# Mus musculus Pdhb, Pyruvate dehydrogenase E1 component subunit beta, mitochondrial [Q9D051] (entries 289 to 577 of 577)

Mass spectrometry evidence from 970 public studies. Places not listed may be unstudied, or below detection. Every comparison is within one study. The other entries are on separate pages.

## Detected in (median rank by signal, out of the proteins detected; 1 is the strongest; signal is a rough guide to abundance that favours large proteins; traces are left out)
cardiac endothelial cells: rank 590 of 2100 (1 study)
lung tumor: rank 910 of 5000 (2 studies, 550 to 1300)
cultured microglia: rank 1100 of 7000 (1 study)
N9 microglia: rank 1000 of 6300 (1 study)
lung neutrophils: rank 810 of 4000 (2 studies, 470 to 1200)
splenic CD4+ T cells: rank 530 of 1700 (1 study)
alveolar macrophages: rank 820 of 4000 (1 study)
LSK hematopoietic stem and progenitor cells: rank 510 of 1500 (1 study)
spermatocytes: rank 1100 of 7000 (1 study)
bone marrow: rank 680 of 2600 (5 studies, 470 to 850)
proximal colon: rank 1000 of 5900 (1 study)
MPC3 cells: rank 680 of 2500 (1 study)
bone marrow neutrophils: rank 860 of 4000 (3 studies, 830 to 1600)
RAW264.7 cells (Mus musculus with Streptococcus suis): rank 720 of 2800 (1 study)
kidney abscess (Mus musculus with Staphylococcus aureus): rank 620 of 2100 (1 study)
small cell lung cancer cells: rank 1000 of 5700 (1 study)
colon secretory progenitor cells: rank 460 of 1100 (1 study)
γδT17 cells: rank 1100 of 6100 (1 study)
AML12 cells: rank 880 of 4100 (3 studies, 640 to 1300)
TtT/GF cells: rank 620 of 2000 (1 study)
activated CD4+ T cells: rank 960 of 4600 (2 studies, 860 to 1100)
preosteoclasts: rank 1100 of 5600 (1 study)
LLC cells: rank 1100 of 5500 (1 study)
embryonic cerebral cortex: rank 1100 of 6200 (2 studies, 950 to 1300)
cortical thymic epithelial cells: rank 790 of 2900 (1 study)
blood basophils: rank 880 of 3700 (1 study)
neocortex: rank 1000 of 5100 (1 study)
bone marrow-derived macrophages (Mus musculus with Mycobacterium avium): rank 680 of 2100 (1 study)
B16 cells: rank 1100 of 5600 (1 study)
colon tuft cells: rank 430 of 830 (1 study)
ear dermis: rank 670 of 2000 (1 study)
periodontal ligament: rank 340 of 500 (1 study)
colonic mucus: rank 600 of 1500 (1 study)
mini-oocytes: rank 1200 of 6000 (1 study)
NSC-34 cells: rank 1200 of 6300 (1 study)
hepatocellular carcinoma tumor: rank 520 of 1100 (1 study)
bone marrow monocytes: rank 1000 of 4100 (1 study)
back skin dermis: rank 680 of 1900 (1 study)
pancreatic epithelial cells: rank 1200 of 5400 (1 study)
alveolar type 2 cells: rank 960 of 3700 (1 study)
ileum: rank 980 of 3800 (2 studies, 730 to 1200)
liver sinusoidal endothelial cells: rank 1300 of 6500 (1 study)
Pfa1 cells: rank 1000 of 4100 (1 study)
MH22a cells: rank 1300 of 6300 (1 study)
cornea: rank 540 of 1000 (2 studies, 500 to 580)
monocytic MDSCs: rank 760 of 1900 (1 study)
bone marrow inflammatory monocytes: rank 1500 of 6700 (1 study)
intestinal crypt (Paneth cell-enriched): rank 570 of 1000 (1 study)
lens: rank 1000 of 3100 (2 studies, 790 to 1200)
Ba/F3 cells: rank 1300 of 4900 (3 studies, 810 to 1600)
lung tumor-derived cells: rank 780 of 1800 (1 study)
pancreatic cancer cells: rank 1600 of 7100 (1 study)
liver endothelial cells: rank 1200 of 4100 (1 study)
Pfa1 embryonic fibroblasts: rank 840 of 1900 (1 study)
MutuDC cells: rank 1600 of 6400 (1 study)
AML cells: rank 1500 of 5600 (1 study)
tail tendon: rank 990 of 2300 (1 study)
intestinal crypts: rank 1300 of 3800 (2 studies, 720 to 1800)
ileum (Mus musculus with Schistosoma mansoni): rank 730 of 1100 (1 study)
E0771 cells: rank 1800 of 6000 (1 study)
reticulocytes: rank 1000 of 2000 (1 study)
blood myeloid cells: rank 1900 of 6000 (1 study)
saliva: rank 1400 of 2700 (1 study)
induced regulatory T cells: rank 2000 of 3800 (1 study)
peripheral nerve: rank 1800 of 2900 (1 study)
mammary xenograft tumor (Homo sapiens with Mus musculus): rank 3100 of 8100 (1 study)
mast cells: rank 2800 of 6600 (1 study)
synovial fluid cells: rank 2000 of 3100 (1 study)

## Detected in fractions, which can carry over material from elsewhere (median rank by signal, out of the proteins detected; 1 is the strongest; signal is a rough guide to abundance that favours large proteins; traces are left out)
striatum, synaptosomes: rank 36 of 4300 (2 studies, 28 to 43)
heart left ventricle, soluble fraction: rank 35 of 3800 (1 study)
brown adipocytes, mitochondria: rank 34 of 3200 (1 study)
kidney tubular epithelial cells, mitochondria: rank 26 of 1400 (1 study)
brown adipose tissue, mitochondria: rank 26 of 1100 (7 studies, 12 to 43)
hippocampus, P2 membrane fraction: rank 44 of 2900 (1 study)
prefrontal cortex, synaptic membranes: rank 46 of 3100 (1 study)
brain, mitochondrial-derived vesicles: rank 16 of 330 (1 study)
heart, membranes: rank 60 of 3800 (2 studies, 16 to 100)
gastrocnemius muscle, soluble fraction: rank 67 of 4300 (1 study)
brain, mitochondria: rank 50 of 2400 (3 studies, 16 to 89)
hippocampus, synaptic membranes: rank 62 of 2900 (1 study)
hippocampus, synaptosomes: rank 74 of 3900 (6 studies, 46 to 160)
cerebral cortex, synaptosomes: rank 100 of 6400 (2 studies, 84 to 130)
cerebellum, synaptic membranes: rank 78 of 3000 (1 study)
striatum, synaptic mitochondria: rank 46 of 1000 (1 study)
skeletal muscle, mitochondria: rank 28 of 340 (3 studies, 28 to 46)
cortical neuron soma, soma: rank 120 of 5800 (1 study)
cerebral cortex, synaptic fraction: rank 70 of 1700 (1 study)
brain microvessels, microvascular fragments: rank 170 of 9100 (1 study)
heart, decellularized extracellular matrix: rank 99 of 2600 (1 study)
brain and spinal cord, myelin: rank 130 of 4400 (1 study)
pachytene/diplotene/diakinesis spermatocytes, chromatin: rank 89 of 2000 (1 study)
heart, mitochondria: rank 59 of 890 (15 studies, middle half 38 to 88)
skeletal muscle, soluble fraction: rank 110 of 3100 (1 study)
synaptosomes: rank 98 of 2300 (2 studies, 97 to 99)
skeletal muscle, cytosol: rank 82 of 1500 (1 study)
spinal cord, insoluble fraction: rank 130 of 3800 (1 study)
kidney, mitochondria: rank 74 of 1100 (2 studies, 69 to 79)
hippocampus, FACS-sorted mossy fiber synaptosomes: rank 120 of 2400 (1 study)
striatum synaptosomes, synaptosomes: rank 120 of 2500 (1 study)
cerebral cortex, synaptoneurosomes: rank 180 of 5500 (2 studies, 130 to 230)
small intestinal epithelial cells, membranes: rank 210 of 6400 (1 study)
cerebellar neurons, axons: rank 87 of 1100 (1 study)
brain, membranes: rank 160 of 3700 (4 studies, 47 to 270)
retina, membranes: rank 170 of 4200 (1 study)
inferior colliculus, synaptosome-enriched P2 fraction: rank 180 of 4700 (1 study)
hepatic stellate cells, membranes: rank 180 of 3900 (1 study)
bone marrow, membranes: rank 270 of 8500 (1 study)
cerebral cortex, synaptic membranes: rank 97 of 1100 (1 study)
brain, synaptic vesicles: rank 170 of 3100 (1 study)
skeletal muscle, insoluble fraction: rank 130 of 1800 (1 study)
mesothelial cells, membranes: rank 240 of 6000 (1 study)
brain, synaptoneurosomes: rank 200 of 4300 (1 study)
striatum, synaptic membranes: rank 160 of 2700 (2 studies, 120 to 210)
macrophages, ribosomes: rank 120 of 1400 (1 study)
triceps brachii muscle, soluble fraction: rank 89 of 720 (1 study)
cortical neuron neurites, neurites: rank 230 of 4500 (1 study)
kidney, nuclear extract: rank 290 of 7200 (1 study)
kidney, extracted fraction: rank 170 of 2300 (1 study)
testis, 80S ribosomes: rank 140 of 1400 (1 study)
striatum, crude synaptosomes: rank 110 of 830 (1 study)
skeletal muscle, integral membranes: rank 130 of 1100 (1 study)
liver, mitochondria: rank 170 of 1600 (9 studies, middle half 160 to 290)
forebrain, integral membranes: rank 190 of 1900 (1 study)
skeletal muscle, myofibrillar fraction: rank 140 of 1100 (1 study)
GT1-7 cells, mitochondria: rank 260 of 3400 (1 study)
brain, synaptosomes: rank 210 of 1800 (1 study)
hippocampus, soluble fraction: rank 190 of 1500 (1 study)
liver, membranes: rank 300 of 3500 (1 study)
embryonic fibroblasts, membranes: rank 320 of 3700 (1 study)
brain, nucleus: rank 300 of 3100 (1 study)
splenic dendritic cells, intracellular compartment: rank 220 of 1500 (1 study)
GT1-7 cells, light organelle pellet: rank 340 of 3500 (1 study)
triceps brachii muscle, myofibrillar fraction: rank 120 of 460 (1 study)
cortical neurons, axons: rank 200 of 1100 (1 study)
sciatic nerve, myelin: rank 190 of 1000 (1 study)
frontal cortex, synaptosomes: rank 330 of 3000 (1 study)
cerebral cortex, cytosol: rank 580 of 8200 (1 study)
brain, amyloid plaques: rank 160 of 610 (1 study)
embryonic tissues, ribosomes: rank 160 of 570 (1 study)
lung, nuclear extract: rank 580 of 7400 (1 study)
liver, cytoplasm: rank 570 of 6600 (1 study)
hippocampus, cytosol: rank 630 of 7800 (1 study)
primary myoblasts, cytoplasm: rank 440 of 3800 (1 study)
retina photoreceptor segments, photoreceptor segments: rank 400 of 3000 (1 study)
intestinal organoids, mitochondria: rank 380 of 2700 (1 study)
embryonic stem cells, ribosome pellet: rank 200 of 730 (1 study)
hippocampus, autophagic vesicles: rank 330 of 1800 (1 study)
neocortex, 80S ribosomes: rank 380 of 2200 (1 study)
brain, myelin: rank 280 of 1000 (3 studies, 150 to 420)
C2C12 cells, cytoplasm: rank 750 of 6900 (1 study)
liver, extracellular matrix: rank 490 of 2800 (1 study)
lung, soluble fraction: rank 410 of 1900 (1 study)
heart, integral membranes: rank 310 of 1100 (1 study)
embryonic stem cells, cytosol: rank 550 of 3300 (1 study)
urinary bladder, integral membranes: rank 410 of 1800 (1 study)
stem cells, chromatin: rank 630 of 4300 (1 study)
primary hepatocytes, insoluble fraction: rank 450 of 2200 (1 study)
iKras PDAC cells, OOPS organic phase: rank 500 of 2600 (1 study)
pancreas, soluble fraction: rank 630 of 4000 (1 study)
liver, nuclear extract: rank 810 of 6500 (1 study)
lung, insoluble fraction: rank 460 of 2000 (1 study)
embryonic stem cells, nucleus: rank 770 of 5400 (2 studies, 690 to 860)
gonadal white adipocytes, culture medium: rank 910 of 6900 (1 study)
cortical neurons, membranes: rank 490 of 1900 (1 study)
embryonic stem cells, nuclear extract: rank 630 of 3200 (2 studies, 440 to 830)
tail tendon, soluble fraction: rank 590 of 2600 (1 study)
C2C12 cells, nucleus: rank 920 of 5800 (1 study)
lung, integral membranes: rank 630 of 2200 (1 study)
pluripotent stem cells, chromatin: rank 1100 of 5600 (1 study)
brain endothelial cells, extracellular vesicles: rank 1000 of 4900 (1 study)
embryonic stem cells, mitotic chromosomes: rank 850 of 3100 (1 study)
retina outer nuclear layer, outer nuclear layer: rank 930 of 3200 (1 study)

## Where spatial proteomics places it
mitochondrion: cortical neurons, primary neurons, liver, E14TG2a cells, RAW264.7 cells

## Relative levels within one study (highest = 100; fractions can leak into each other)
brown adipose tissue mitochondria 100, heart mitochondria 62, kidney mitochondria 17, liver mitochondria 8
blastocyst 100, morula 76, 4-cell embryo 54, 8-cell embryo 53, down to metaphase II oocytes 43
right ventricle 100, left ventricle 93, left atrium 56, right atrium 48
heart 100, telencephalon 53, cerebellum 51, skeletal muscle 50, down to spleen 25
intestinal smooth muscle 100, intestinal crypt (Paneth cell-enriched) 25, intestinal villus 6
kidney 100, lung 37, thymus 13, spleen 11
skeletal muscle 100, muscle-tendon junction 84, tendon 36
brain 100, kidney 95, liver 43
heart 100, skeletal muscle 60, brain 27, subcutaneous white adipose tissue 17, down to spleen 3
dorsal spinal cord 100, dorsal root ganglion 65, sciatic nerve 42, paw skin 24
cone photoreceptors 100, rod photoreceptors 12
fractions of 4T1 cells: blebbisomes 100, 2800 g pellet 36, motile vesicles 35, large extracellular vesicles 12, down to small extracellular vesicles 1

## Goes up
blastocyst vs full-grown oocyte — blastocysts from C57BL/6J female x PWK/PhJ male mice, cultured in vitro from 8-cell embryos vs full-grown oocytes of C57BL/6J female mice — 2-fold (n=2)
4 weeks vs 1 week of age — brain of C57BL/6J mice — 2.9-fold (n=9)
ZNG1 mutant vs wild type, both with Beng50 — cultured mouse cells with mutant ZNG1 vs cultured mouse cells with wild-type ZNG1 — 1.5-fold (n=4)
Lonp1 siRNA knockdown (48 h) vs non-targeting siRNA — immortalized mouse embryonic fibroblasts — 1.6-fold (n=3)
Clpp knockout plus Lonp1 knockdown vs control — immortalized mouse embryonic fibroblasts — 1.6-fold (n=3)
Ssbp1 knockout vs control — ultrapure mitochondria isolated from hearts of 17-week-old mice — 1.6-fold (n=5)
hypoxia (10% O2) 48 h vs normoxia — mouse HL-1 cardiomyocyte cells — 1.7-fold (n=3)
4 weeks vs 1 week of age — kidney of C57BL/6J mice — 2.8-fold (n=10)
IMT vs vehicle, both on a chow diet — liver tissue of adult male C57BL/6N mice on a chow diet — 1.6-fold (n=3)
IMT vs vehicle, both on a high-fat diet — liver tissue of adult male C57BL/6N mice on a high-fat diet — 1.5-fold (n=3)
4 weeks vs 1 week of age — liver of C57BL/6J mice — 1.8-fold (n=10)
liver-specific Lonp1 knockout vs wild type — liver of mice — 2.1-fold (n=3)
Ndufs4 knockout vs non-targeting control — allograft tumors of mouse melanoma cells grown in C57BL/6 mice — 1.4-fold (n=4)
postnatal day 15 vs day 10 — oocytes isolated from mouse ovaries — 1.7-fold (n=6)
overfeeding-induced obesity vs ad libitum obesity — conditioned medium from ex vivo cultured perigonadal adipose tissue of adult male C57BL/6J mice — 2.4-fold (n=5)
24 h 2D culture of primary hepatocytes vs whole liver — primary hepatocytes isolated from liver of adult male C57BL/6NTac mice and 2D-cultured vs liver of adult male C57BL/6NTac mice — 2.2-fold (n=8)
zygotene vs leptotene spermatocytes — sorted male germ cells from mouse testis — 1.8-fold (n=3)
early pachytene vs zygotene spermatocytes — sorted male germ cells from mouse testis — 2.6-fold (n=3)
cold (5 °C) vs thermoneutral (30 °C), 3 weeks — subcutaneous white adipose tissue of male C57BL/6J mice — 4.6-fold (n=5)
5% protein vs 20% protein diet, both high-carbohydrate, wild type — white adipose tissue of mice — 3.6-fold (n=4)

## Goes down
Lactobacillus reuteri lysate vs untreated, day 8 of differentiation — 3T3-L1 adipocytes differentiated in culture — 2-fold (n=4)
trametinib plus nintedanib (3 days) vs untreated — secreted proteins in concentrated culture supernatant of mouse 9091 pancreatic cancer cells — 2.6-fold (n=3)
anti-CD40 + IL-4 (40 h) vs naive — B cells purified from lymph nodes of adult C57BL/6 mice — 2.1-fold (n=3)
anti-IgM + anti-CD40 + IL-4 (40 h) vs naive — B cells purified from lymph nodes of adult C57BL/6 mice — 1.7-fold (n=3)
anti-IgM + IL-4 (40 h) vs naive — B cells purified from lymph nodes of adult C57BL/6 mice — 2-fold (n=3)
mTOR inhibitor (5 days) vs normal E4.5 — single pre-implantation mouse embryos — 1.5-fold (n=4)
high-fat diet vs normal chow diet — interscapular brown adipose tissue of mice — 1.5-fold (n=4)
sorafenib vs DMSO — C2C12 mouse myotubes — 1.6-fold (n=3)
CD3/CD28 stimulation for 48 h vs not stimulated, Foxk1 knockout — CD8+ T cells from wild-type mice — 1.8-fold (n=4)
wild-type C. rodentium-attached cells (6 dpi) vs uninfected — EpCAM+ colonic epithelial cells sorted from distal colon of C57BL/6 mice — 1.5-fold (n=3)
CRM12 C. rodentium-attached cells (6 dpi) vs uninfected — EpCAM+ colonic epithelial cells sorted from distal colon of C57BL/6 mice — 1.4-fold (n=3)
Usp30 knockout vs wild type, IL-2 maintained — in vitro activated cytotoxic T lymphocytes from mouse, maintained in IL-2 — 3.1-fold (n=4)
Usp30 knockout vs wild type, both restimulated with anti-CD3 for 4.5 h — in vitro activated cytotoxic T lymphocytes from mouse, maintained in IL-2 — 2.6-fold (n=4)
Usp30 knockout vs wild type, both restimulated with anti-CD3 for 4.5 h plus cycloheximide — in vitro activated cytotoxic T lymphocytes from mouse, maintained in IL-2 — 3-fold (n=4)
RAPIDASH eluate vs sucrose cushion pellet — ribosome-associated proteins enriched by RAPIDASH from mouse E14 embryonic stem cells vs ribosome-containing sucrose cushion pellet from mouse E14 embryonic stem cells — 1.5-fold (n=3)
8 weeks high-fat diet vs 8 weeks regular chow — epididymal visceral white adipose tissue of mice — 1.9-fold (n=5)
4 weeks high-fat diet then 4 weeks chow vs 8 weeks regular chow — epididymal visceral white adipose tissue of mice — 1.7-fold (n=5)
120 h vs 0 h — mouse embryonic stem cell-derived gastruloids — 1.6-fold (n=3)
Bud23 knockout (Mck-Cre) vs Cre-negative littermate control — hearts of 26-day-old Bud23 fl/fl mice — 1.5-fold (n=3)
heterozygous Chchd10 mutant knock-in vs wild type — heart tissue of mice — 1.5-fold (n=4)
Rbm20 R636Q knock-in vs wild type — NP-40 soluble fraction of left ventricles of 14-17 week old mice — 1.5-fold (n=6)
Pam3CSK4 priming then transfected lipid IVa vs untreated — immortalized bone-marrow-derived macrophages from mice — 2.8-fold (n=3)
LPS (6 h) vs untreated — immortalized mouse macrophages (wild type) — 1.6-fold (n=3)
LPS (6 h) vs untreated, in MARCKS knockout cells — immortalized mouse macrophages with CRISPR MARCKS knockout — 1.6-fold (n=3)
LPS (24 h) vs untreated, in MARCKS knockout cells — immortalized mouse macrophages with CRISPR MARCKS knockout — 1.6-fold (n=3)
unilateral ureteral obstruction vs sham operation — kidney of adult mice — 4.4-fold (n=5)
Fbxl4 knockout vs wild type — liver of 1-year-old mice — 1.4-fold (n=3)
CCl4 vs olive oil control — liver of male C57BL/6 mice — 1.3-fold (n=3)
NRF1 knockout vs control — liver of adult C57BL/6 mice — 2.3-fold (n=12)
hepatocyte Tsc1 knockout with RagA GTP vs wild type — livers of adult female mice after 24 h fasting — 1.4-fold (n=4)
4F mini-oocytes (day 21) vs in vivo fully grown oocytes — oocyte-like cells (mini-oocytes) induced in culture from mouse embryonic stem cells vs fully grown oocytes collected from ovaries of mice — 1.8-fold (n=3)
valinomycin vs vehicle — mouse NIH-3T3 fibroblasts — 2.5-fold (n=3)
Pkp2 conditional knockout vs control — right ventricle of mice — 1.7-fold (n=5)
homozygous R349P desmin knock-in vs wild type, type I fibers — laser-microdissected type I fibers of soleus and tibialis anterior muscle from mice — 2.7-fold (n=3)
homozygous R349P desmin knock-in vs wild type, type IIa fibers — laser-microdissected type IIa fibers of soleus and tibialis anterior muscle from mice — 2.9-fold (n=3)
smooth muscle-specific LRP1 knockout vs wild type — superior mesenteric artery of 14-week-old mice — 1.6-fold (n=4)
human aromatase overexpression (AROM+) vs wild type — testis of 11-month-old male mice — 2-fold (n=3)
Mov10l1 conditional knockout vs littermate control — testes of adult mice — 1.8-fold (n=5)
NHWD870 (4 mg/kg, 3 weeks) vs untreated — testis of six-week-old male C57 mice — 1.3-fold (n=3)
high-fat diet vs control diet — visceral white adipose tissue of adult male C57BL/6 mice — 1.6-fold (n=6)
high-fat diet in low responders vs control diet — visceral white adipose tissue of adult male C57BL/6 mice — 1.5-fold (n=6)

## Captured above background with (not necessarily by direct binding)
Twinkle-APEX2 vs empty vector — APEX2 proximity-labelling streptavidin pull-downs from mouse C2C12 myoblasts — 7.1-fold (n=3)
Twinkle-K320E-APEX2 vs empty vector — APEX2 proximity-labelling streptavidin pull-downs from mouse C2C12 myoblasts — 17-fold (n=3)
TBK1 pull-down vs GFP alone — affinity pull-downs from cultured mouse cells — 2.7-fold (n=8)
ATG7(2) pull-down vs empty vector pull-down — anti-FLAG pull-downs from Atg7 knockout mouse embryonic fibroblasts — 3.5-fold (n=3)
BMAL1 pull-down vs IgG, nucleoplasmic fraction at ZT8 — pull-downs from nucleoplasmic fractions of livers of wild-type mice vs pull-downs from pooled nucleoplasmic and nucleolar fractions of livers of wild-type mice — 2.3-fold (n=4)
BMAL1 pull-down vs IgG, nucleoplasmic fraction at ZT20 — pull-downs from nucleoplasmic fractions of livers of wild-type mice vs pull-downs from pooled nucleoplasmic and nucleolar fractions of livers of wild-type mice — 2.2-fold (n=4)
TRF2 ChIP vs IgG ChIP — ChIP pull-downs of crosslinked chromatin from mouse liver — 3.1-fold (n=4)
anti-TBL1XR1 pull-down vs anti-FLAG control pull-down — anti-TBL1XR1 pull-downs from mouse MIN6 insulinoma cells vs anti-FLAG control pull-downs from mouse MIN6 insulinoma cells — 7.8-fold (n=4)
titin-BioID knock-in vs wild type — streptavidin pull-downs from quadriceps muscle of adult mice — 3.7-fold (n=3)
SSBP1 antibody vs PABPC1 antibody — antibody-guided proximity-labeling pull-downs from mouse RAW264.7 macrophage cells — 4.2-fold (n=3)
wild-type Cplx4 peptide pull-down vs SNARE-binding-deficient mutant Cplx4 peptide pull-down — Cplx4 peptide affinity purifications from detergent extracts of adult mouse retina — 3.6-fold (n=6, technical repeats)

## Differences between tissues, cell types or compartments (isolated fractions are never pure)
big EVs vs small EVs — Mus musculus 4T1 cells — quantified only in big EVs (n=3)
MoVes vs small EVs — extracellular vesicles from mouse 4T1 breast cancer cells — 36-fold higher (n=3)
MoVes vs large EVs — extracellular vesicles from mouse 4T1 breast cancer cells — 2.5-fold higher (n=3)
pericentric heterochromatin vs whole nuclei, brain — Mus musculus brain — 19-fold lower (n=3)
isolated brain endothelial cells vs full brain tissue — Mus musculus — 2.3-fold lower (n=4)
cTECs vs mTECs — Mus musculus — 1.5-fold lower (n=3)
dentate gyrus granule cells vs CA pyramidal cells — Mus musculus — 1.5-fold lower (n=2)
dorsal spinal cord vs dorsal root ganglia — Mus musculus — 1.5-fold higher (n=6)
BFP-positive vs reporter-negative cells — FACS-sorted cells from mouse embryonic stem cell-derived gastruloids — 1.8-fold higher (n=3)
heart vs skeletal muscle — Mus musculus — 2-fold higher (n=4)
crypt region (Paneth cell-enriched) vs smooth muscle — laser-capture microdissected regions of mouse small intestine — 3.8-fold lower (n=3)
kidney vs liver — Mus musculus mitochondria — 2.1-fold higher (n=5)
kidney vs liver, ZT4 — Mus musculus nuclear extract — 3.3-fold higher (n=3)
kidney vs liver, ZT7 — Mus musculus nuclear extract — 4.1-fold higher (n=3)
kidney vs liver, ZT10 — Mus musculus nuclear extract — 2.1-fold higher (n=3)
abscess vs cortex, 4 days post infection — Mus musculus — 3.6-fold lower (n=3)
left atrium vs left ventricle — heart tissue of mice — 1.6-fold lower (n=3)
liver vs heart — Mus musculus mitochondria — 7.6-fold lower (n=5)
lobule layer 8 vs lobule layer 1 — hepatocytes sorted by CD73 and E-cadherin from mouse liver — 1.7-fold lower (n=5)
liver vs kidney — Mus musculus — 1.4-fold lower (n=4)
liver vs brain — Mus musculus — 2.4-fold lower (n=2)
lung vs kidney — Mus musculus — 3-fold lower (n=3)
lung vs liver, ZT7 — Mus musculus nuclear extract — 2.2-fold higher (n=3)
mesangial cells vs endothelial cells — Mus musculus — 1.6-fold higher (n=5)
outer nuclear layer vs photoreceptor segments, in control mice — Mus musculus — 3.3-fold lower (n=6)
right atrium vs right ventricle — heart tissue of mice — 2.1-fold lower (n=3)
TIS vs parental cell lysate — Mus musculus T-cell blasts — 9.1-fold lower (n=3)
exosomes vs parental cell lysate — Mus musculus T-cell blasts — 16-fold lower (n=3)
TIS vs parental cell lysate — Mus musculus T-cell blasts — 17-fold lower (n=3)
exosomes vs parental cell lysate — Mus musculus T-cell blasts — 8.5-fold lower (n=3)
tendon vs central muscle — soleus muscle of mice, dissected into parts — 2.8-fold lower (n=4)
tendon vs muscle-tendon junction — soleus muscle of mice, dissected into parts — 2.4-fold lower (n=4)